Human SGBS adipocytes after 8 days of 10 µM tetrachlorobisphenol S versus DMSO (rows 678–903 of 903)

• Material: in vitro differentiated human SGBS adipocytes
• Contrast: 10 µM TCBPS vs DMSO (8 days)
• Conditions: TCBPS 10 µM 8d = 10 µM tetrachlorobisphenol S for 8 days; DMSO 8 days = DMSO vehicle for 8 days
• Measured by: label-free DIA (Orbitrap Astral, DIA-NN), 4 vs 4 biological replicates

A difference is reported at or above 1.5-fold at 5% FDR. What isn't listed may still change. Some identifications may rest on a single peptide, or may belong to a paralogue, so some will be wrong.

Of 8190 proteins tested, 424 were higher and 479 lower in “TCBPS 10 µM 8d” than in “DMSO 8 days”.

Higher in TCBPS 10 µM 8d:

| gene | protein name | fold | q |
| --- | --- | --- | --- |
| CACUL1 | CDK2-associated and cullin domain-containing protein 1 | 1.6× | 0.001 |
| ACADM | Medium-chain specific acyl-CoA dehydrogenase, mitochondrial | 1.6× | 0.0002 |
| RBM19 | Probable RNA-binding protein 19 | 1.6× | 0.008 |
| ITM2B | Integral membrane protein 2B | 1.6× | 0.001 |
| NEDD4L | E3 ubiquitin-protein ligase NEDD4-like | 1.6× | 0.0005 |
| MGMT | Methylated-DNA--protein-cysteine methyltransferase | 1.6× | 0.0008 |
| RHBDD2 | Rhomboid domain-containing protein 2 | 1.6× | 0.0003 |
| DHPS | Deoxyhypusine synthase | 1.6× | 0.002 |
| TECR | Very-long-chain enoyl-CoA reductase | 1.6× | 0.001 |
| RDH10 | Retinol dehydrogenase 10 | 1.6× | 5e-05 |
| KLHDC8B | Kelch domain-containing protein 8B | 1.6× | 0.0008 |
| YBEY | Endoribonuclease YbeY | 1.6× | 0.005 |
| FRRS1 | Ferric-chelate reductase 1 | 1.6× | 0.03 |
| L2HGDH | L-2-hydroxyglutarate dehydrogenase, mitochondrial | 1.6× | 8e-05 |
| HMGCS1 | Hydroxymethylglutaryl-CoA synthase, cytoplasmic | 1.6× | 5e-05 |
| NUS1 | Dehydrodolichyl diphosphate synthase complex subunit NUS1 | 1.6× | 0.02 |
| LSM7 | U6 snRNA-associated Sm-like protein LSm7 | 1.6× | 0.002 |
| DNAJC30 | DnaJ homolog subfamily C member 30, mitochondrial | 1.6× | 0.02 |
| ALDH5A1 | Succinate-semialdehyde dehydrogenase, mitochondrial | 1.6× | 9e-05 |
| ABHD3 | Phospholipase ABHD3 | 1.6× | 0.01 |
| NDUFAF8 | NADH dehydrogenase [ubiquinone] 1 alpha subcomplex assembly factor 8 | 1.6× | 0.007 |
| PEX6 | Peroxisomal ATPase PEX6 | 1.6× | 0.005 |
| CYP51A1 | Lanosterol 14-alpha demethylase | 1.6× | 0.0003 |
| ERO1B | ERO1-like protein beta | 1.6× | 0.02 |
| GSTM4 | Glutathione S-transferase Mu 4 | 1.6× | 0.0001 |
| DDHD2 | Triacylglycerol hydrolase DDHD2 | 1.6× | 0.0003 |
| CES2 | Cocaine esterase | 1.6× | 0.0002 |
| STAU1 | Double-stranded RNA-binding protein Staufen homolog 1 | 1.6× | 0.0007 |
| UBQLN4 | Ubiquilin-4 | 1.6× | 0.02 |
| TBL3 | Transducin beta-like protein 3 | 1.6× | 0.003 |
| COA5 | Cytochrome c oxidase assembly factor 5 | 1.6× | 0.01 |
| FICD | Protein adenylyltransferase FICD | 1.6× | 0.007 |
| SERPINI1 | Neuroserpin | 1.5× | 0.02 |
| PLAAT3 | Phospholipase A and acyltransferase 3 | 1.5× | 0.007 |
| DHDDS | Dehydrodolichyl diphosphate synthase complex subunit DHDDS | 1.5× | 0.003 |
| F11R | Junctional adhesion molecule A | 1.5× | 3e-05 |
| FLVCR1 | Choline/ethanolamine transporter FLVCR1 | 1.5× | 0.006 |
| ARMC6 | Armadillo repeat-containing protein 6 | 1.5× | 0.0004 |
| SCO1 | Protein SCO1 homolog, mitochondrial | 1.5× | 0.0002 |
| AIG1 | Androgen-induced gene 1 protein | 1.5× | 0.003 |
| WDR36 | WD repeat-containing protein 36 | 1.5× | 0.0002 |
| TGM2 | Protein-glutamine gamma-glutamyltransferase 2 | 1.5× | 0.0002 |
| PXMP2 | Peroxisomal membrane protein 2 | 1.5× | 0.0001 |
| SLC25A28 | Mitoferrin-2 | 1.5× | 0.01 |
| SLC25A32 | Solute carrier family 25 member 32 | 1.5× | 0.009 |
| FAR1 | Fatty acyl-CoA reductase 1 | 1.5× | 0.01 |
| TMEM33 | Transmembrane protein 33 | 1.5× | 4e-05 |
| CSNK2B | Casein kinase II subunit beta | 1.5× | 0.002 |
| PFDN2 | Prefoldin subunit 2 | 1.5× | 0.001 |
| ATP6AP2 | Renin receptor | 1.5× | 0.0001 |
| SRSF9 | Serine/arginine-rich splicing factor 9 | 1.5× | 0.004 |
| FITM2 | Acyl-coenzyme A diphosphatase FITM2 | 1.5× | 7e-05 |
| DECR2 | Peroxisomal 2,4-dienoyl-CoA reductase [(3E)-enoyl-CoA-producing] | 1.5× | 2e-05 |
| SOS2 | Son of sevenless homolog 2 | 1.5× | 0.01 |
| MTG2 | Mitochondrial ribosome-associated GTPase 2 | 1.5× | 0.004 |
| POLR1F | DNA-directed RNA polymerase I subunit RPA43 | 1.5× | 0.02 |
| SCP2 | Sterol carrier protein 2 | 1.5× | 0.0007 |
| METTL17 | Ribosome assembly protein METTL17, mitochondrial | 1.5× | 0.05 |
| SRA1 | Steroid receptor RNA activator 1 | 1.5× | 0.0007 |
| NAP1L4 | Nucleosome assembly protein 1-like 4 | 1.5× | 0.0005 |
| TMEM129 | E3 ubiquitin-protein ligase TM129 | 1.5× | 0.001 |
| TBCA | Tubulin-specific chaperone A | 1.5× | 2e-05 |
| BNIP3 | BCL2/adenovirus E1B 19 kDa protein-interacting protein 3 | 1.5× | 0.005 |
| FAM3C | Protein FAM3C | 1.5× | 0.005 |
| EXOC6 | Exocyst complex component 6 | 1.5× | 0.004 |
| TRHDE | Thyrotropin-releasing hormone-degrading ectoenzyme | 1.5× | 0.0002 |
| PTRHD1 | Putative peptidyl-tRNA hydrolase PTRHD1 | 1.5× | 0.006 |
| UBE2N | Ubiquitin-conjugating enzyme E2 N | 1.5× | 0.002 |
| MRPL43 | Large ribosomal subunit protein mL43 | 1.5× | 8e-05 |
| SCCPDH | Saccharopine dehydrogenase-like oxidoreductase | 1.5× | 0.0004 |
| DPYSL4 | Dihydropyrimidinase-related protein 4 | 1.5× | 0.004 |
| NDUFA5 | NADH dehydrogenase [ubiquinone] 1 alpha subcomplex subunit 5 | 1.5× | 0.006 |
| PEX16 | Peroxisomal membrane protein PEX16 | 1.5× | 0.006 |
| POMGNT1 | Protein O-linked-mannose beta-1,2-N-acetylglucosaminyltransferase 1 | 1.5× | 0.0005 |
| NUDT16L1 | Tudor-interacting repair regulator protein | 1.5× | 0.002 |
| ABCD2 | ATP-binding cassette sub-family D member 2 | 1.5× | 5e-05 |
| SLC25A20 | Mitochondrial carnitine/acylcarnitine carrier protein | 1.5× | 3e-05 |
| NDUFV3 | NADH dehydrogenase [ubiquinone] flavoprotein 3, mitochondrial | 1.5× | 0.004 |
| FASTKD2 | FAST kinase domain-containing protein 2, mitochondrial | 1.5× | 4e-05 |
| SLC25A16 | Solute carrier family 25 member 16 | 1.5× | 0.0003 |
| NAMPT | Nicotinamide phosphoribosyltransferase | 1.5× | 0.0002 |
| ABHD15 | Protein ABHD15 | 1.5× | 0.006 |
| FZD4 | Frizzled-4 | 1.5× | 0.01 |
| ATP5PD | ATP synthase peripheral stalk subunit d, mitochondrial | 1.5× | 0.006 |
| ABCB10 | ATP-binding cassette sub-family B member 10, mitochondrial | 1.5× | 7e-05 |
| TMEM164 | Transmembrane protein 164 | 1.5× | 0.004 |
| GFOD1 | Glucose-fructose oxidoreductase domain-containing protein 1 | 1.5× | 0.001 |
| ABHD4 | (Lyso)-N-acylphosphatidylethanolamine lipase | 1.5× | 0.0001 |
| RETSAT | All-trans-retinol 13,14-reductase | 1.5× | 0.002 |
| CFH | Complement factor H | 1.5× | 0.007 |
| FAM151A | Protein FAM151A | 1.5× | 0.02 |
| UBL4A | Ubiquitin-like protein 4A | 1.5× | 0.0002 |
| AP3B2 | AP-3 complex subunit beta-2 | 1.5× | 0.0004 |
| HLA-A | HLA class I histocompatibility antigen, A alpha chain | 1.5× | 0.005 |

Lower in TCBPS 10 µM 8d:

| gene | description | fold | q |
| --- | --- | --- | --- |
| LMO7 | LIM domain only protein 7 | 1.6× | 0.002 |
| AFTPH | Aftiphilin | 1.6× | 0.04 |
| SSH3 | Protein phosphatase Slingshot homolog 3 | 1.6× | 3e-05 |
| RAB3B | Ras-related protein Rab-3B | 1.6× | 0.006 |
| HMGN1 | Non-histone chromosomal protein HMG-14 | 1.6× | 0.04 |
| SLFN5 | Schlafen family member 5 | 1.6× | 4e-05 |
| MYO18A | Unconventional myosin-XVIIIa | 1.6× | 0.003 |
| MYH9 | Myosin-9 | 1.6× | 0.001 |
| SIDT2 | SID1 transmembrane family member 2 | 1.6× | 0.003 |
| COL11A1 | Collagen alpha-1(XI) chain | 1.6× | 0.001 |
| MYH10 | Myosin-10 | 1.6× | 0.0003 |
| MARK3 | MAP/microtubule affinity-regulating kinase 3 | 1.6× | 0.0001 |
| HSP90AB2P | Putative heat shock protein HSP 90-beta 2 | 1.6× | 0.008 |
| DAG1 | Dystroglycan 1 | 1.6× | 0.0002 |
| COL8A1 | Collagen alpha-1(VIII) chain | 1.6× | 0.006 |
| ATP1B1 | Sodium/potassium-transporting ATPase subunit beta-1 | 1.6× | 0.03 |
| CXXC5 | CXXC-type zinc finger protein 5 | 1.6× | 0.01 |
| TMED3 | Transmembrane emp24 domain-containing protein 3 | 1.6× | 0.0002 |
| FARP1 | FERM, ARHGEF and pleckstrin domain-containing protein 1 | 1.6× | 0.001 |
| P4HA2 | Prolyl 4-hydroxylase subunit alpha-2 | 1.6× | 5e-05 |
| TCEAL4 | Transcription elongation factor A protein-like 4 | 1.6× | 0.02 |
| DCBLD2 | Discoidin, CUB and LCCL domain-containing protein 2 | 1.6× | 0.01 |
| MNAT1 | CDK-activating kinase assembly factor MAT1 | 1.6× | 0.001 |
| LIMS2 | LIM and senescent cell antigen-like-containing domain protein 2 | 1.6× | 0.02 |
| ATL1 | Atlastin-1 | 1.6× | 0.006 |
| GABARAP | Gamma-aminobutyric acid receptor-associated protein | 1.6× | 0.002 |
| MAP1A | Microtubule-associated protein 1A | 1.6× | 3e-05 |
| SLC23A2 | Solute carrier family 23 member 2 | 1.6× | 0.05 |
| RRM1 | Ribonucleoside-diphosphate reductase large subunit | 1.6× | 2e-05 |
| GOLM1 | Golgi membrane protein 1 | 1.6× | 0.004 |
| EPHB3 | Ephrin type-B receptor 3 | 1.6× | 0.04 |
| KATNA1 | Katanin p60 ATPase-containing subunit A1 | 1.6× | 0.02 |
| MBOAT2 | Membrane-bound glycerophospholipid O-acyltransferase 2 | 1.6× | 0.007 |
| EHBP1L1 | EH domain-binding protein 1-like protein 1 | 1.6× | 0.0002 |
| H2AC11/H2AC18/H2AC12/… | Histone H2A type 1 | 1.6× | 0.02 |
| GPC6 | Glypican-6 | 1.6× | 7e-05 |
| STX4 | Syntaxin-4 | 1.6× | 0.0002 |
| PPP1R9B | Neurabin-2 | 1.6× | 0.003 |
| RPL22L1 | Ribosomal protein eL22-like | 1.6× | 0.006 |
| HOMER3 | Homer protein homolog 3 | 1.6× | 0.0004 |
| LLGL1 | Lethal(2) giant larvae protein homolog 1 | 1.6× | 0.0001 |
| HIP1R | Huntingtin-interacting protein 1-related protein | 1.6× | 3e-05 |
| DDX10 | Probable ATP-dependent RNA helicase DDX10 | 1.6× | 0.05 |
| PKM | Pyruvate kinase PKM | 1.6× | 0.0004 |
| GPNMB | Transmembrane glycoprotein NMB | 1.6× | 0.002 |
| DNTTIP1 | Deoxynucleotidyltransferase terminal-interacting protein 1 | 1.6× | 0.05 |
| PLSCR3 | Phospholipid scramblase 3 | 1.6× | 0.01 |
| SAMD9L | Sterile alpha motif domain-containing protein 9-like | 1.6× | 0.001 |
| PACSIN3 | Protein kinase C and casein kinase substrate in neurons protein 3 | 1.6× | 0.0006 |
| NOTCH2 | Neurogenic locus notch homolog protein 2 | 1.6× | 0.0007 |
| ADGRA2 | Adhesion G protein-coupled receptor A2 | 1.6× | 0.003 |
| UPP1 | Uridine phosphorylase 1 | 1.6× | 4e-05 |
| RIN1 | Ras and Rab interactor 1 | 1.6× | 0.02 |
| FLNA | Filamin-A | 1.6× | 0.002 |
| CALD1 | Caldesmon | 1.6× | 0.0006 |
| HAVCR2 | Hepatitis A virus cellular receptor 2 | 1.6× | 0.02 |
| TRARG1 | Trafficking regulator of GLUT4 1 | 1.6× | 0.0003 |
| EIF1 | Eukaryotic translation initiation factor 1 | 1.6× | 0.01 |
| TRIM3 | Tripartite motif-containing protein 3 | 1.6× | 0.0008 |
| STX2 | Syntaxin-2 | 1.6× | 0.01 |
| CPNE3 | Copine-3 | 1.6× | 0.008 |
| ZDHHC5 | Palmitoyltransferase ZDHHC5 | 1.6× | 0.0003 |
| PLEKHA5 | Pleckstrin homology domain-containing family A member 5 | 1.6× | 0.0006 |
| NES | Nestin | 1.6× | 0.003 |
| SLC7A5 | Large neutral amino acids transporter small subunit 1 | 1.6× | 0.009 |
| CRIM1 | Cysteine-rich motor neuron 1 protein | 1.6× | 0.003 |
| CD59 | CD59 glycoprotein | 1.6× | 0.01 |
| SARDH | Sarcosine dehydrogenase, mitochondrial | 1.5× | 0.008 |
| FTSJ3 | pre-rRNA 2'-O-ribose RNA methyltransferase FTSJ3 | 1.5× | 0.0003 |
| STXBP4 | Syntaxin-binding protein 4 | 1.5× | 0.02 |
| XPC | DNA repair protein complementing XP-C cells | 1.5× | 0.007 |
| MFGE8 | Lactadherin | 1.5× | 7e-05 |
| AKAP12 | A-kinase anchor protein 12 | 1.5× | 0.003 |
| DKK1 | Dickkopf-related protein 1 | 1.5× | 0.03 |
| SLC1A4 | Neutral amino acid transporter A | 1.5× | 0.005 |
| SIRPA | Tyrosine-protein phosphatase non-receptor type substrate 1 | 1.5× | 0.0002 |
| TGFBR3 | Transforming growth factor beta receptor type 3 | 1.5× | 0.02 |
| ACTA1 | Actin, alpha skeletal muscle | 1.5× | 0.03 |
| LIN7A | Protein lin-7 homolog A | 1.5× | 0.002 |
| NSMCE1 | Non-structural maintenance of chromosomes element 1 homolog | 1.5× | 0.02 |
| TMEM63A | Mechanosensitive cation channel TMEM63A | 1.5× | 0.002 |
| NFKBIB | NF-kappa-B inhibitor beta | 1.5× | 0.02 |
| VAMP5 | Vesicle-associated membrane protein 5 | 1.5× | 0.0009 |
| STARD3NL | STARD3 N-terminal-like protein | 1.5× | 0.004 |
| AHR | Aryl hydrocarbon receptor | 1.5× | 0.02 |
| SLC16A2 | Monocarboxylate transporter 8 | 1.5× | 0.0004 |
| FBN1 | Fibrillin-1 | 1.5× | 0.004 |
| APOBEC3C | DNA dC->dU-editing enzyme APOBEC-3C | 1.5× | 0.003 |
| PRUNE2 | Protein prune homolog 2 | 1.5× | 0.0002 |
| ABCA8 | ABC-type organic anion transporter ABCA8 | 1.5× | 0.02 |
| PLEKHF1 | Pleckstrin homology domain-containing family F member 1 | 1.5× | 0.006 |
| MRTFA | Myocardin-related transcription factor A | 1.5× | 0.005 |
| ENO2 | Gamma-enolase | 1.5× | 0.004 |
| OSBPL5 | Oxysterol-binding protein-related protein 5 | 1.5× | 0.006 |
| DAB2 | Disabled homolog 2 | 1.5× | 0.001 |
| GOLIM4 | Golgi integral membrane protein 4 | 1.5× | 0.004 |
| LPP | Lipoma-preferred partner | 1.5× | 0.0002 |
| LARP6 | La-related protein 6 | 1.5× | 0.0005 |
| MAF1 | Repressor of RNA polymerase III transcription MAF1 homolog | 1.5× | 0.03 |
| LRRFIP2 | Leucine-rich repeat flightless-interacting protein 2 | 1.5× | 0.0004 |
| SLC38A2 | Sodium-coupled neutral amino acid symporter 2 | 1.5× | 0.003 |
| SLC18B1 | MFS-type transporter SLC18B1 | 1.5× | 0.02 |
| SCARF2 | Scavenger receptor class F member 2 | 1.5× | 0.005 |
| MYO1D | Unconventional myosin-Id | 1.5× | 0.007 |
| RIOX1 | Ribosomal oxygenase 1 | 1.5× | 0.01 |
| PPP1R13L | RelA-associated inhibitor | 1.5× | 0.002 |
| TNFAIP2 | Tumor necrosis factor alpha-induced protein 2 | 1.5× | 0.009 |
| MAPK7 | Mitogen-activated protein kinase 7 | 1.5× | 0.0007 |
| FAM107B | Protein FAM107B | 1.5× | 0.001 |
| PLEKHO2 | Pleckstrin homology domain-containing family O member 2 | 1.5× | 0.0001 |
| AGFG2 | Arf-GAP domain and FG repeat-containing protein 2 | 1.5× | 0.0009 |
| MYLK | Myosin light chain kinase, smooth muscle | 1.5× | 0.0003 |
| CD276 | CD276 antigen | 1.5× | 0.0006 |
| RGL2 | Ral guanine nucleotide dissociation stimulator-like 2 | 1.5× | 0.03 |
| CTSK | Cathepsin K | 1.5× | 0.002 |
| FNBP1L | Formin-binding protein 1-like | 1.5× | 0.001 |
| SRFBP1 | Serum response factor-binding protein 1 | 1.5× | 0.002 |
| PRMT7 | Protein arginine N-methyltransferase 7 | 1.5× | 0.02 |
| WASHC2C | WASH complex subunit 2C | 1.5× | 0.0006 |
| C1orf198 | Uncharacterized protein C1orf198 | 1.5× | 0.004 |
| SH3BP2 | SH3 domain-binding protein 2 | 1.5× | 0.006 |
| MICALL1 | MICAL-like protein 1 | 1.5× | 0.0005 |
| G0S2 | G0/G1 switch protein 2 | 1.5× | 0.004 |
| OSBPL3 | Oxysterol-binding protein-related protein 3 | 1.5× | 0.003 |
| DNASE1L1 | Deoxyribonuclease-1-like 1 | 1.5× | 0.01 |
| TMED9 | Transmembrane emp24 domain-containing protein 9 | 1.5× | 0.0009 |
| IRF2BP2 | Interferon regulatory factor 2-binding protein 2 | 1.5× | 0.01 |
| PRNP | Major prion protein | 1.5× | 0.001 |
| NEDD8 | Ubiquitin-like protein NEDD8 | 1.5× | 0.02 |
| HNRNPA3 | Heterogeneous nuclear ribonucleoprotein A3 | 1.5× | 0.0001 |
| NKAP | NF-kappa-B-activating protein | 1.5× | 0.03 |
| PPP1R3B | Protein phosphatase 1 regulatory subunit 3B | 1.5× | 0.003 |